**High mobility group protein B2 (HMGB2) in Bos taurus**

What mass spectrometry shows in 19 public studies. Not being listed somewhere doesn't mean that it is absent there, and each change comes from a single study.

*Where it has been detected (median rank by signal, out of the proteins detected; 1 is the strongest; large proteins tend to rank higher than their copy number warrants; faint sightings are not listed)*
  milk somatic cells	rank 89 of 1500 (1 study)
  testis	rank 190 of 4400 (1 study)
  rumen wall	rank 120 of 560 (1 study)
  myoblasts	rank 350 of 4800 (1 study)
  cumulus cells	rank 240 of 2100 (1 study)
  vitreous humor	rank 240 of 1200 (1 study)
  peripheral blood lymphocytes	rank 390 of 1900 (1 study)
  corpus luteum	rank 660 of 1700 (1 study)
  MDBK cells (Bos taurus with Caprine alphaherpesvirus 1)	rank 950 of 3100 (1 study)
  MDBK cells	rank 960 of 3100 (1 study)
  rumen epithelium	rank 960 of 3000 (1 study)
  soft palate epithelial cells (Bos taurus with Foot-and-mouth disease virus)	rank 930 of 2400 (1 study)
  anterior pituitary	rank 1400 of 3800 (1 study)
  submandibular gland	rank 1500 of 3100 (1 study)
  blastocyst	rank 1400 of 2300 (1 study)
  kidney	rank 2500 of 5200 (1 study)
  arcuate nucleus	rank 2400 of 4300 (1 study)
  granulosa cells	rank 2300 of 4100 (1 study)

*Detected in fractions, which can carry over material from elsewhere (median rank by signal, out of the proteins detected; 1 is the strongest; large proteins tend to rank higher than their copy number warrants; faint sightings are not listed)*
  rod outer segments, membranes	rank 650 of 2900 (1 study)

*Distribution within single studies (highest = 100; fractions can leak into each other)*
  ovarian medulla decellularized extracellular matrix 100, ovarian cortex decellularized extracellular matrix 81, endometrium decellularized extracellular matrix 59, oviduct decellularized extracellular matrix 37

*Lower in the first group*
  pregnancy month >7 vs month 1-2 [corpus luteum of German Fleckvieh dairy cows]: quantified only in Pregnancy mo 1-2 (n=8)
  conventional differentiation medium vs undifferentiated myoblasts in myoblast medium [primary bovine myoblast lines derived from skeletal muscle and expanded in culture]: 1.9× (n=2)
  pokeweed mitogen (48 h) vs unstimulated, in BNP immune deviant cows [peripheral blood lymphocytes of cows whose calves had bovine neonatal pancytopenia (immune deviant phenotype)]: 2.8× (n=2)

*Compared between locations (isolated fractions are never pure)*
  endometrium vs oviduct [Bos taurus decellularized extracellular matrix]: 1.6× higher (n=10)